## magt1 (Dolichyl-diphosphooligosaccharide--protein glycosyltransferase subunit MAGT1), Danio rerio

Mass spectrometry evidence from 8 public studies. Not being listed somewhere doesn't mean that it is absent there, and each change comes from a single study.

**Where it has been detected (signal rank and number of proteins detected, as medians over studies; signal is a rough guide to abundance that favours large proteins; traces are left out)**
  liver; no. 810 of 5200 (1 study)
  embryo; no. 1800 of 5700 (2 studies, 1200 to 2300)
  PAC2 cells; no. 2600 of 6400 (1 study)
  larval trunk; no. 2800 of 5700 (1 study)
  sperm; no. 3000 of 4700 (1 study)
  larva; no. 3500 of 6000 (1 study)
  atrium; no. 3400 of 5300 (1 study)
  ventricle; no. 3500 of 5000 (1 study)